Proteins of the synaptosol-enriched fraction from prefrontal cortex of control adult male Wistar rats (rows 1–211 of 847)

Synaptosomes, the pinched-off nerve terminals formed when brain tissue is homogenized, were purified from the prefrontal cortex of adult male Wistar rats by differential centrifugation and a discontinuous sucrose gradient. They were then lysed in a hypotonic buffer to release their soluble contents, the synaptic cytosol or synaptosol. These untreated animals served as controls in a study of chronic social isolation, a rat model of depression-like behaviour, and of treatment with the antidepressant fluoxetine, a selective serotonin reuptake inhibitor.

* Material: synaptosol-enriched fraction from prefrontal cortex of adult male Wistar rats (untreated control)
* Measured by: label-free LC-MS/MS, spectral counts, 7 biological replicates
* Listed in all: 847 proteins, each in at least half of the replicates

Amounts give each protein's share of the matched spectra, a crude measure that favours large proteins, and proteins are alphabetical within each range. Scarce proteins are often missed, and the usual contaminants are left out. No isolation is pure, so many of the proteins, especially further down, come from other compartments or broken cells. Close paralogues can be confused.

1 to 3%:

| Gene name | Protein | Known location |
| --- | --- | --- |
| Hsp90aa1 | Heat shock protein HSP 90-alpha | nucleus and cytoplasm |

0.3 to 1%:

| Gene | Protein name | Known location |
| --- | --- | --- |
| Aco2 | Aconitate hydratase, mitochondrial | mitochondrion |
| Actb | Actin, cytoplasmic 1 | cytoplasm and cytoskeleton |
| Aldoa | Fructose-bisphosphate aldolase A | cytoplasm and myofibril |
| Aldoc | Fructose-bisphosphate aldolase C |  |
| Ap2a2 | AP-2 complex subunit alpha-2 | cell membrane and membrane |
| Ap2b1 | AP-2 complex subunit beta | cell membrane and membrane |
| Atic | Bifunctional purine biosynthesis protein ATIC | cytoplasm and cytosol |
| Atp1a3 | Sodium/potassium-transporting ATPase subunit alpha-3 | cell membrane |
| Atp5f1a | ATP synthase F(1) complex subunit alpha, mitochondrial | mitochondrion and cell membrane |
| Atp5f1b | ATP synthase F(1) complex catalytic subunit beta, mitochondrial | mitochondrion |
| Atp6v1b2 | V-type proton ATPase subunit B, brain isoform | apical cell membrane and melanosome |
| Basp1 | Brain acid soluble protein 1 | cell membrane and cell projection |
| Cadps | Calcium-dependent secretion activator 1 | synapse and cytoplasmic vesicle |
| Calr | Calreticulin | endoplasmic reticulum and cytoplasm |
| Cap1 | Adenylyl cyclase-associated protein 1 | cell membrane |
| Ckb | Creatine kinase B-type | cytoplasm and cytosol |
| Cltc | Clathrin heavy chain 1 | cytoplasmic vesicle membrane and membrane |
| Cntn1 | Contactin-1 | cell membrane |
| Crmp1 | Dihydropyrimidinase-related protein 1 | cytoplasm and cytoskeleton |
| Cs | Citrate synthase, mitochondrial | mitochondrion |
| Dnm1 | Dynamin-1 | cytoplasmic vesicle and clathrin-coated vesicle |
| Dpysl2 | Dihydropyrimidinase-related protein 2 | cytoplasm and cytosol |
| Eno1 | Alpha-enolase | cytoplasm and cell membrane |
| Eno2 | Gamma-enolase | cytoplasm and cell membrane |
| Gapdh | Glyceraldehyde-3-phosphate dehydrogenase | cytoplasm and cytosol |
| Gda | Guanine deaminase |  |
| Gdi1 | Rab GDP dissociation inhibitor alpha | cytoplasm and Golgi |
| Gdi2 | Rab GDP dissociation inhibitor beta | cytoplasm and membrane |
| Glud1 | Glutamate dehydrogenase 1, mitochondrial | mitochondrion and endoplasmic reticulum |
| Gnao1 | Guanine nucleotide-binding protein G(o) subunit alpha | cell membrane and membrane |
| Got1 | Aspartate aminotransferase, cytoplasmic | cytoplasm |
| Got2 | Aspartate aminotransferase, mitochondrial | mitochondrion and cell membrane |
| Gpi | Glucose-6-phosphate isomerase | cytoplasm and secreted |
| Hk1/Hk2/Hk3 | Hexokinase-1 | mitochondrion and cytoplasm |
| Hsp90ab1 | Heat shock protein HSP 90-beta | cytoplasm and melanosome |
| Hspa4 | Heat shock 70 kDa protein 4 | cytoplasm |
| Hspa5 | Endoplasmic reticulum chaperone BiP | endoplasmic reticulum and melanosome |
| Hspa8 | Heat shock cognate 71 kDa protein | cytoplasm and melanosome |
| Hspa9 | Stress-70 protein, mitochondrial | mitochondrion and nucleus |
| Hsph1 | Heat shock protein 105 kDa | cytoplasm |
| Ldha/Ldhc | L-lactate dehydrogenase A chain | cytoplasm |
| Ldhb | L-lactate dehydrogenase B chain | cytoplasm and mitochondrion |
| Map2 | Microtubule-associated protein 2 | cytoplasm and cytoskeleton |
| Mdh1 | Malate dehydrogenase, cytoplasmic | cytoplasm and cytosol |
| Mdh2 | Malate dehydrogenase, mitochondrial | mitochondrion |
| Ncam1 | Neural cell adhesion molecule 1 | cell membrane |
| Nrcam | Neuronal cell adhesion molecule | cell membrane and cell projection |
| Nsf | Vesicle-fusing ATPase | cytoplasm |
| Pacsin1 | Protein kinase C and casein kinase substrate in neurons protein 1 | cytoplasm and cell projection |
| Pebp1 | Phosphatidylethanolamine-binding protein 1 | cytoplasm and membrane |
| Pfkm | ATP-dependent 6-phosphofructokinase, muscle type | cytoplasm |
| Pfkp | ATP-dependent 6-phosphofructokinase, platelet type | cytoplasm |
| Pgam2/Pgam1 | Phosphoglycerate mutase 2 |  |
| Pgk1 | Phosphoglycerate kinase 1 | cytoplasm and cytosol |
| Pgm1 | Phosphoglucomutase-1 | cytoplasm |
| Pkm/Pklr | Pyruvate kinase PKM | cytoplasm and nucleus |
| Plcb2/Plcb1 | 1-phosphatidylinositol 4,5-bisphosphate phosphodiesterase beta-2 |  |
| Ppia | Peptidyl-prolyl cis-trans isomerase A | cytoplasm and secreted |
| Pygb | Glycogen phosphorylase, brain form |  |
| Sptan1 | Spectrin alpha chain, non-erythrocytic 1 | cytoplasm and cytoskeleton |
| Stxbp1 | Syntaxin-binding protein 1 | cytoplasm and cytosol |
| Syn1 | Synapsin-1 | synapse and Golgi |
| Tkt | Transketolase |  |
| Tnr | Tenascin-R | secreted and extracellular space |
| Tpi1 | Triosephosphate isomerase | cytoplasm |
| Tpm3 | Tropomyosin alpha-3 chain | cytoplasm and cytoskeleton |
| Tuba1a/Tuba3a | Tubulin alpha-1A chain | cytoplasm and cytoskeleton |
| Tubb4b | Tubulin beta-4B chain | cytoplasm and cytoskeleton |
| Uba1 | Ubiquitin-like modifier-activating enzyme 1 | cytoplasm and mitochondrion |
| Uchl1 | Ubiquitin carboxyl-terminal hydrolase isozyme L1 | cytoplasm and endoplasmic reticulum |
| Vcp | Transitional endoplasmic reticulum ATPase | cytoplasm and cytosol |
| Wdr1 | WD repeat-containing protein 1 | cytoplasm and cytoskeleton |
| Ywhab | 14-3-3 protein beta/alpha | cytoplasm and melanosome |
| Ywhae | 14-3-3 protein epsilon | nucleus and cytoplasm |
| Ywhah | 14-3-3 protein eta | cytoplasm |
| Ywhaz | 14-3-3 protein zeta/delta | cytoplasm and melanosome |

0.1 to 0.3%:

| Gene | Description | Known location |
| --- | --- | --- |
| Abat | 4-aminobutyrate aminotransferase, mitochondrial | mitochondrion |
| Acat1 | Acetyl-CoA acetyltransferase, mitochondrial | mitochondrion |
| Acly | ATP-citrate synthase | cytoplasm and cytosol |
| Acot7 | Cytosolic acyl coenzyme A thioester hydrolase | cytoplasm and cytosol |
| Actn4 | Alpha-actinin-4 | nucleus and cytoplasm |
| Ahcy | Adenosylhomocysteinase | cytoplasm and melanosome |
| Akr1a1 | Aldo-keto reductase family 1 member A1 | cytoplasm and cytosol |
| Akr1b1 | Aldo-keto reductase family 1 member B1 | cytoplasm |
| Aldh2 | Aldehyde dehydrogenase, mitochondrial | mitochondrion |
| Aldh5a1 | Succinate-semialdehyde dehydrogenase, mitochondrial | mitochondrion |
| Aldh7a1 | Alpha-aminoadipic semialdehyde dehydrogenase | cytoplasm and cytosol |
| Amph/Bin2 | Amphiphysin | cytoplasmic vesicle and secretory vesicle |
| Arf3/Arf1/Arf2 | ADP-ribosylation factor 3 | Golgi and cytoplasm |
| Arhgdia | Rho GDP-dissociation inhibitor 1 | cytoplasm |
| Arpc2 | Actin-related protein 2/3 complex subunit 2 | cytoplasm and cytoskeleton |
| Atp1a1/Atp4a | Sodium/potassium-transporting ATPase subunit alpha-1 | cell membrane and basolateral cell membrane |
| Atp6v1e1 | V-type proton ATPase subunit E 1 | apical cell membrane and cytoplasmic vesicle |
| Bcan | Brevican core protein | secreted and extracellular space |
| Ca2 | Carbonic anhydrase 2 | cytoplasm and cell membrane |
| Cacna2d1/Cacna2d2 | Voltage-dependent calcium channel subunit alpha-2/delta-1 | membrane and cell membrane |
| Calb1 | Calbindin |  |
| Calm1/Calm2/Calm3/… | Calmodulin-1 | cytoplasm and cytoskeleton |
| Cand1/Cand2 | Cullin-associated NEDD8-dissociated protein 1 | cytoplasm and nucleus |
| Cap2 | Adenylyl cyclase-associated protein 2 | cell membrane |
| Cct3 | T-complex protein 1 subunit gamma | cytoplasm |
| Cfl1 | Cofilin-1 | nucleus and cytoplasm |
| Ckmt2/Ckmt1 | Creatine kinase S-type, mitochondrial | mitochondrion |
| Cndp2 | Cytosolic non-specific dipeptidase | cytoplasm |
| Cnp | 2',3'-cyclic-nucleotide 3'-phosphodiesterase | membrane and melanosome |
| Coro1a | Coronin-1A | cytoplasm and cytoskeleton |
| Crym | Ketimine reductase mu-crystallin | cytoplasm |
| Csnk2a1 | Casein kinase II subunit alpha | nucleus |
| Cycs | Cytochrome c, somatic | mitochondrion |
| Ddah1 | N(G),N(G)-dimethylarginine dimethylaminohydrolase 1 |  |
| Dld | Dihydrolipoyl dehydrogenase, mitochondrial | mitochondrion and nucleus |
| Dnm1l | Dynamin-1-like protein | cytoplasm and cytosol |
| Dpp3 | Dipeptidyl peptidase 3 | cytoplasm |
| Dpysl3 | Dihydropyrimidinase-related protein 3 | cytoplasm and cell projection |
| Dpysl4 | Dihydropyrimidinase-related protein 4 | cytoplasm |
| Dpysl5 | Dihydropyrimidinase-related protein 5 | cytoplasm |
| Eef1a1 | Elongation factor 1-alpha 1 | cytoplasm and nucleus |
| Eef2 | Elongation factor 2 | cytoplasm and nucleus |
| Efhd2 | EF-hand domain-containing protein D2 | membrane raft |
| Ezr | Ezrin | apical cell membrane and cell projection |
| Fh | Fumarate hydratase, mitochondrial | mitochondrion and cytoplasm |
| Fscn1 | Fascin | cytoplasm and cytosol |
| Gap43 | Neuromodulin | cell membrane and cell projection |
| Glo1 | Lactoylglutathione lyase |  |
| Glod4 | Glyoxalase domain-containing protein 4 | mitochondrion |
| Gls | Glutaminase kidney isoform, mitochondrial | mitochondrion and cytoplasm |
| Glul | Glutamine synthetase | cytoplasm and cytosol |
| Gnai2 | Guanine nucleotide-binding protein G(i) subunit alpha-2 | cytoplasm and cell membrane |
| Gnb1 | Guanine nucleotide-binding protein G(I)/G(S)/G(T) subunit beta-1 |  |
| Gstm1 | Glutathione S-transferase Mu 1 | cytoplasm |
| Gstm7 | Glutathione S-transferase Mu 7 | cytoplasm |
| Gstp1 | Glutathione S-transferase P | cytoplasm and mitochondrion |
| Hba1 | Hemoglobin subunit alpha-1/2 |  |
| Hint1 | Adenosine 5'-monophosphoramidase HINT1 | cytoplasm and nucleus |
| Hsp90b1 | Endoplasmin | endoplasmic reticulum and sarcoplasmic reticulum lumen |
| Hspd1 | 60 kDa heat shock protein, mitochondrial | mitochondrion |
| Hspe1 | 10 kDa heat shock protein, mitochondrial | mitochondrion |
| Idh1 | Isocitrate dehydrogenase [NADP] cytoplasmic | cytoplasm and cytosol |
| Idh3B | Isocitrate dehydrogenase [NAD] subunit beta, mitochondrial | mitochondrion |
| Impa1 | Inositol monophosphatase 1 | cytoplasm |
| Ireb2/Aco1 | Iron-responsive element-binding protein 2 | cytoplasm |
| Kpnb1 | Importin subunit beta-1 | cytoplasm and nucleus |
| Lap3 | Cytosol aminopeptidase | cytoplasm |
| Lsamp | Limbic system-associated membrane protein | cell membrane |
| Map1b | Microtubule-associated protein 1B | cytoplasm and cytoskeleton |
| Map6 | Microtubule-associated protein 6 | cytoplasm and cytoskeleton |
| Mbp | Myelin basic protein | myelin membrane |
| Me1 | NADP-dependent malic enzyme | cytoplasm |
| Napb | Beta-soluble NSF attachment protein | membrane |
| Ncdn | Neurochondrin | cytoplasm and cytosol |
| Nfasc | Neurofascin | cell membrane |
| Nme2 | Nucleoside diphosphate kinase B | cytoplasm and cell projection |
| Oat | Ornithine aminotransferase, mitochondrial | mitochondrion |
| Omp | Olfactory marker protein | cytoplasm |
| Otub1 | Ubiquitin thioesterase OTUB1 | cytoplasm |
| Oxct1 | Succinyl-CoA:3-ketoacid coenzyme A transferase 1, mitochondrial | mitochondrion |
| Oxr1 | Oxidation resistance protein 1 | mitochondrion |
| P4hb | Protein disulfide-isomerase | endoplasmic reticulum and melanosome |
| Pafah1b1 | Platelet-activating factor acetylhydrolase IB subunit alpha | cytoplasm and cytoskeleton |
| Palm | Paralemmin-1 | cell membrane and cell projection |
| Park7 | Parkinson disease protein 7 homolog | cell membrane and cytoplasm |
| Pc | Pyruvate carboxylase, mitochondrial | mitochondrion |
| Pdia3 | Protein disulfide-isomerase A3 | endoplasmic reticulum and melanosome |
| Pdxk | Pyridoxal kinase | cytoplasm and cytosol |
| Pdxp | Chronophin | cytoplasm and cytosol |
| Pitpna | Phosphatidylinositol transfer protein alpha isoform | cytoplasm and nucleus |
| Pnp | Purine nucleoside phosphorylase | cytoplasm |
| Ppp1ca | Serine/threonine-protein phosphatase PP1-alpha catalytic subunit | cytoplasm and nucleus |
| Ppp1r7 | Protein phosphatase 1 regulatory subunit 7 | nucleus |
| Ppp2cb/Ppp4c | Serine/threonine-protein phosphatase 2A catalytic subunit beta isoform | cytoplasm and nucleus |
| Ppp3ca | Protein phosphatase 3 catalytic subunit alpha | cytoplasm and cell membrane |
| Prdx1 | Peroxiredoxin-1 | cytoplasm |
| Prdx2 | Peroxiredoxin-2 | cytoplasm |
| Prdx5 | Peroxiredoxin-5, mitochondrial | mitochondrion and cytoplasm |
| Prdx6 | Peroxiredoxin-6 | cytoplasm and lysosome |
| Prep | Prolyl endopeptidase | cytoplasm |
| Prkar2b | cAMP-dependent protein kinase type II-beta regulatory subunit | cytoplasm and cell membrane |
| Psma1 | Proteasome subunit alpha type-1 | cytoplasm and nucleus |
| Psma7 | Proteasome subunit alpha type-7 | cytoplasm and nucleus |
| Psmb1 | Proteasome subunit beta type-1 | cytoplasm and nucleus |
| Ptprz1 | Receptor-type tyrosine-protein phosphatase zeta | cell membrane and secreted |
| Pygm | Glycogen phosphorylase, muscle form |  |
| Rab11b/Rab11a | Ras-related protein Rab-11B | recycling endosome membrane and cytoplasmic vesicle |
| Rab1A | Ras-related protein Rab-1A | Golgi and endoplasmic reticulum |
| Rab1b | Ras-related protein Rab-1B | cytoplasm and membrane |
| Rab3a | Ras-related protein Rab-3A | cytoplasm and cytosol |
| Rab7a | Ras-related protein Rab-7a | cytoplasmic vesicle and phagosome membrane |
| Rac1 | Ras-related C3 botulinum toxin substrate 1 | cell membrane and melanosome |
| Rhoa | Transforming protein RhoA | cell membrane and cytoplasm |
| Rnpep | Aminopeptidase B | secreted |
| Scrn1 | Secernin-1 | cytoplasm |
| Septin10/Septin7 | Septin-10 | cytoplasm and cytoskeleton |
| Septin11 | Septin-11 | cytoplasm and cytoskeleton |
| Sh3gl2 | Endophilin-A1 | cytoplasm and membrane |
| Snap91 | Clathrin coat assembly protein AP180 | cell membrane and membrane |
| Sod1 | Superoxide dismutase [Cu-Zn] | cytoplasm and nucleus |
| St13 | Hsc70-interacting protein | cytoplasm |
| Stip1 | Stress-induced-phosphoprotein 1 | cytoplasm and nucleus |
| Stx1a | Syntaxin-1A | cytoplasmic vesicle and secretory vesicle |
| Stx1b | Syntaxin-1B | membrane |
| Syn2 | Synapsin-2 | synapse |
| Synj1 | Synaptojanin-1 | membrane and cytoplasm |
| Syt1/Syt5 | Synaptotagmin-1 | cytoplasmic vesicle and secretory vesicle membrane |
| Tagln3 | Transgelin-3 |  |
| Taldo1 | Transaldolase | nucleus and cytoplasm |
| Tubb2a/Tubb2b | Tubulin beta-2A chain | cytoplasm and cytoskeleton |
| Vsnl1 | Visinin-like protein 1 |  |
| Xpnpep1 | Xaa-Pro aminopeptidase 1 | cytoplasm |
| Ywhag | 14-3-3 protein gamma | cytoplasm and cytosol |
| Ywhaq | 14-3-3 protein theta | cytoplasm |

The most abundant proteins are glycolytic enzymes (enolases, pyruvate kinase, aldolases, glucose-6-phosphate isomerase), creatine kinase B, chaperones such as HSP90 and HSC70, and machinery of the synaptic vesicle cycle, including dynamin-1, clathrin, NSF, Munc18-1 (Stxbp1) and synapsin-1. Mitochondrial proteins such as glutamate dehydrogenase, malate dehydrogenase 2, aconitase and ATP synthase beta also rank high, because nerve terminals contain mitochondria and the fraction is enriched rather than pure cytosol.